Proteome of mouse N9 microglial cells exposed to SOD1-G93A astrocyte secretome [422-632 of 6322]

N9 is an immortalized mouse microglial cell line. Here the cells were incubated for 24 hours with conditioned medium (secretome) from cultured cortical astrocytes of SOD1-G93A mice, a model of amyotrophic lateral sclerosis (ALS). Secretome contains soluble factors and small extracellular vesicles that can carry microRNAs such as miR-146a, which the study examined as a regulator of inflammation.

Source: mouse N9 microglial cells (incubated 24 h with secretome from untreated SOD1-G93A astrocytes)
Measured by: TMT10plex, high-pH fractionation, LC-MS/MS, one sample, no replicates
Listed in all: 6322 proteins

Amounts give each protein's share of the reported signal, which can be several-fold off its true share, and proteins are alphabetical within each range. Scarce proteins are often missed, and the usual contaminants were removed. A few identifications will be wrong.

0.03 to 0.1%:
ABCC1 (ATP-binding cassette, sub-family C (CFTR/MRP), member 1)
Abcf1 (ATP-binding cassette sub-family F member 1)
Abcf2 (ATP-binding cassette sub-family F member 2)
ABR (Active breakpoint cluster region-related protein)
Acad9 (Complex I assembly factor ACAD9, mitochondrial)
Aco1 (Cytoplasmic aconitate hydratase)
Acsl3 (Fatty acid CoA ligase Acsl3)
ACSL5 (Acyl-CoA synthetase long-chain family member 5, isoform CRA_b)
ACTN1 (Alpha actinin 1a)
ACY1 (Aminoacylase-1)
Agk (Acylglycerol kinase, mitochondrial)
Aldh9a1 (4-trimethylaminobutyraldehyde dehydrogenase)
Anxa3 (Annexin A3)
Ap2a1 (AP-2 complex subunit alpha-1)
Ap3d1 (AP-3 complex subunit delta-1)
Aqr (RNA helicase aquarius)
Arhgdib (Rho GDP-dissociation inhibitor 2)
ARPC1B (Actin-related protein 2/3 complex subunit 1B)
Atad3a (ATPase family AAA domain-containing protein 3A)
Atg7 (Ubiquitin-like modifier-activating enzyme ATG7)
ATP1A3 (Sodium/potassium-transporting ATPase subunit alpha)
Atp6v0d1 (V-type proton ATPase subunit d 1)
ATP6V1H (V-type proton ATPase subunit H)
Aup1 (Lipid droplet-regulating VLDL assembly factor AUP1)
BCAP29 (B-cell receptor-associated protein 29)
Bcap31 (B-cell receptor-associated protein 31)
Bcat2 (Branched-chain-amino-acid aminotransferase, mitochondrial)
Blvra (Biliverdin reductase A)
BUB3 (Mitotic checkpoint protein BUB3)
Bysl (Bystin)
Cab39 (Calcium-binding protein 39)
Cd36 (Platelet glycoprotein 4)
Cdc37 (Hsp90 co-chaperone Cdc37)
Ckap4 (Cytoskeleton-associated protein 4)
Ckb (Creatine kinase B-type)
CLIP1 (CAP-Gly domain-containing linker protein 1)
CMAS (Cytidine monophospho-N-acetylneuraminic acid synthetase)
CNBP (Cellular nucleic acid-binding protein)
Cnot1 (CCR4-NOT transcription complex subunit 1)
Colgalt1 (Procollagen galactosyltransferase 1)
Copg1 (Coatomer subunit gamma-1)
Cops2 (COP9 signalosome complex subunit 2)
Coro1c (Coronin-1C)
COTL1 (Coactosin-like protein)
CTSA (Carboxypeptidase)
CTSZ (Cathepsin Z)
Cul3 (Cullin-3)
Cul5 (Cullin-5)
Cyfip1 (Cytoplasmic FMR1-interacting protein 1)
DCTN1 (Dynactin subunit 1)
DDX23 (MCG18410, isoform CRA_a)
Dhrs7b (Dehydrogenase/reductase SDR family member 7B)
Dhx15 (ATP-dependent RNA helicase DHX15)
Dnajc11 (DnaJ homolog subfamily C member 11)
Dock10 (Dedicator of cytokinesis protein 10)
DOCK7 (Dedicator of cytokinesis protein 7)
Dock8 (Dedicator of cytokinesis protein 8)
Dpp3 (Dipeptidyl peptidase 3)
Dtymk (Thymidylate kinase)
Eef1b (Elongation factor 1-beta)
EFHD2 (EF-hand domain-containing protein D2)
Eif2a (Eukaryotic translation initiation factor 2A)
EIF2S2 (Eif2s2 protein)
Eif3e (Eukaryotic translation initiation factor 3 subunit E)
EIF3H (Eukaryotic translation initiation factor 3 subunit H)
Eif3i (Eukaryotic translation initiation factor 3 subunit I)
Eif4a1 (Eukaryotic initiation factor 4A-I)
Eif5 (Eukaryotic translation initiation factor 5)
Elmo1 (Engulfment and cell motility protein 1)
Emc1 (ER membrane protein complex subunit 1)
ESD (S-formylglutathione hydrolase)
Etfa (Electron transfer flavoprotein subunit alpha, mitochondrial)
Fbl (rRNA 2'-O-methyltransferase fibrillarin)
FKBP5 (FK506 binding protein 5)
Fkbp8 (Peptidyl-prolyl cis-trans isomerase FKBP8)
Ftsj3 (pre-rRNA 2'-O-ribose RNA methyltransferase FTSJ3)
GDA (Guanine deaminase)
GEMIN5 (Gem-associated protein 5)
Gk (Glycerol kinase)
GMPS (GMP synthase [glutamine-hydrolyzing])
GOLGB1 (Protein Golgb1)
Gsto1 (Glutathione S-transferase omega-1)
GTF2I (General transcription factor II-I)
Hadha (Trifunctional enzyme subunit alpha, mitochondrial)
HECTD1 (E3 ubiquitin-protein ligase HECTD1)
Herc2 (E3 ubiquitin-protein ligase HERC2)
Hibch (3-hydroxyisobutyryl-CoA hydrolase, mitochondrial)
HMGB1 (High mobility group protein B1)
Hmgn5 (High mobility group nucleosome-binding domain-containing protein 5)
HNRNPAB (Heterogeneous nuclear ribonucleoprotein A/B)
Hnrnpul2 (Heterogeneous nuclear ribonucleoprotein U-like protein 2)
Hsph1 (Heat shock protein 105 kDa)
Igf2bp3 (Insulin-like growth factor 2 mRNA-binding protein 3)
IMPDH1 (Inosine-5'-monophosphate dehydrogenase)
Ipo4 (Importin-4)
Ipo7 (Importin-7)
IPO9 (Importin-9)
KCNAB2 (Voltage-gated potassium channel subunit beta-2)
Khsrp (Far upstream element-binding protein 2)
Kif5b (Kinesin-1 heavy chain)
Larp1 (La-related protein 1)
Lbr (Delta(14)-sterol reductase LBR)
Lmnb1 (Lamin-B1)
Lrpap1 (Alpha-2-macroglobulin receptor-associated protein)
Luc7l3 (Luc7-like protein 3)
M6pr (Cation-dependent mannose-6-phosphate receptor)
MCM7 (DNA helicase)
MGAT5 (Alpha-1,6-mannosylglycoprotein 6-beta-N-acetylglucosaminyltransferase A)
MVP (Major vault protein)
NASP (Nuclear autoantigenic sperm protein)
NCAPD2 (Condensin complex subunit 1)
Nol11 (Nucleolar protein 11)
Nolc1 (Nucleolar and coiled-body phosphoprotein 1)
Nono (Non-POU domain-containing octamer-binding protein)
NOP2 (Probable 28S rRNA (cytosine-C(5))-methyltransferase)
Nup153 (Nuclear pore complex protein Nup153)
NUP210 (Nuclear pore membrane glycoprotein 210)
Nup85 (Nuclear pore complex protein Nup85)
Ogdh (2-oxoglutarate dehydrogenase complex component E1)
Ola1 (Obg-like ATPase 1)
Opa1 (Dynamin-like GTPase OPA1, mitochondrial)
Pak2 (Serine/threonine-protein kinase PAK 2)
Pcbp1 (Poly(rC)-binding protein 1)
PDS5B (Sister chromatid cohesion protein PDS5 homolog B)
Pdxk (Pyridoxal kinase)
PEPD (Peptidase D)
Plaa (Phospholipase A-2-activating protein)
Plxnb2 (Plexin-B2)
Pmpca (Mitochondrial-processing peptidase subunit alpha)
Pnp (Purine nucleoside phosphorylase)
Pnpt1 (Polyribonucleotide nucleotidyltransferase 1, mitochondrial)
Polr2b (DNA-directed RNA polymerase II subunit RPB2)
Ppp5c (Serine/threonine-protein phosphatase 5)
PRMT5 (Protein arginine N-methyltransferase 5)
Psma4 (Proteasome subunit alpha type-4)
Psmc6 (26S proteasome regulatory subunit 10B)
PSMD11 (26S proteasome non-ATPase regulatory subunit 11)
Psmd12 (26S proteasome non-ATPase regulatory subunit 12)
PSMD13 (26S proteasome non-ATPase regulatory subunit 13)
PTK2B (Protein-tyrosine kinase 2-beta)
RAB3GAP2 (Rab3 GTPase-activating protein non-catalytic subunit)
Rad50 (DNA repair protein RAD50)
Rangap1 (Ran GTPase-activating protein 1)
Rbm28 (RNA-binding protein 28)
RPL10A (Ribosomal protein)
RPL11 (60S ribosomal protein L11)
Rpl13 (Large ribosomal subunit protein eL13)
Rpl18 (Large ribosomal subunit protein eL18)
Rpl18a (Large ribosomal subunit protein eL20)
RPL19 (Ribosomal protein L19)
Rpl24 (Large ribosomal subunit protein eL24)
Rpl32 (Large ribosomal subunit protein eL32)
Rpl34 (Large ribosomal subunit protein eL34)
Rpl7 (Large ribosomal subunit protein uL30)
Rps11 (Small ribosomal subunit protein uS17)
Rps13 (Small ribosomal subunit protein uS15)
Rps18 (Small ribosomal subunit protein uS13)
Rps19 (Small ribosomal subunit protein eS19)
Rps2 (Small ribosomal subunit protein uS5)
Rps21 (Small ribosomal subunit protein eS21)
Rtcb (RNA-splicing ligase RtcB homolog)
Samhd1 (Deoxynucleoside triphosphate triphosphohydrolase SAMHD1)
Samm50 (Sorting and assembly machinery component 50 homolog)
Sars1 (Serine--tRNA ligase, cytoplasmic)
Sdhb (Succinate dehydrogenase [ubiquinone] iron-sulfur subunit, mitochondrial)
Sec31a (Protein transport protein Sec31A)
SET (Protein SET)
Sfpq (Splicing factor, proline- and glutamine-rich)
Sfxn1 (Sideroflexin-1)
Skic3 (Superkiller complex protein 3)
Slc25a24 (Mitochondrial adenyl nucleotide antiporter SLC25A24)
Slk (STE20-like serine/threonine-protein kinase)
Srm (Spermidine synthase)
SRP72 (Signal recognition particle subunit SRP72)
Srpra (Signal recognition particle receptor subunit alpha)
Srrt (Serrate RNA effector molecule homolog)
SRSF1 (Serine/arginine-rich-splicing factor 1)
Srsf6 (Serine/arginine-rich splicing factor 6)
Ssrp1 (FACT complex subunit SSRP1)
STEAP3 (Metalloreductase STEAP3)
STRAP (Serine-threonine kinase receptor-associated protein)
Stt3a (Dolichyl-diphosphooligosaccharide--protein glycosyltransferase subunit STT3A)
STXBP2 (Syntaxin-binding protein 2)
Sucla2 (Succinate--CoA ligase [ADP-forming] subunit beta, mitochondrial)
Supt6h (Transcription elongation factor SPT6)
Syncrip (Heterogeneous nuclear ribonucleoprotein Q)
TARDBP (MCG16669, isoform CRA_b)
Tgm2 (Protein-glutamine gamma-glutamyltransferase 2)
Thoc2 (THO complex subunit 2)
Thrap3 (Thyroid hormone receptor-associated protein 3)
Timm50 (Mitochondrial import inner membrane translocase subunit TIM50)
TLN2 (Talin-2)
Tmlhe (Trimethyllysine dioxygenase, mitochondrial)
TPM3 (Tropomyosin alpha-3 chain)
TRRAP (Transformation/transcription domain-associated protein)
U2af2 (Splicing factor U2AF 65 kDa subunit)
U2surp (U2 snRNP-associated SURP motif-containing protein)
Uba2 (SUMO-activating enzyme subunit 2)
UBTF (Nucleolar transcription factor 1)
Uchl5 (Ubiquitin carboxyl-terminal hydrolase isozyme L5)
Ugp2 (UTP--glucose-1-phosphate uridylyltransferase)
Uqcrc2 (Cytochrome b-c1 complex subunit 2, mitochondrial)
Uso1 (General vesicular transport factor p115)
Usp15 (Ubiquitin carboxyl-terminal hydrolase 15)
Usp5 (Ubiquitin carboxyl-terminal hydrolase 5)
Utp6 (U3 small nucleolar RNA-associated protein 6 homolog)
Vwa5a (von Willebrand factor A domain-containing protein 5A)
WDFY4 (Protein Wdfy4)
Wdr5 (WD repeat-containing protein 5)
XPNPEP1 (X-prolyl aminopeptidase (Aminopeptidase P) 1, soluble, isoform CRA_b)
YWHAG (14-3-3 protein gamma)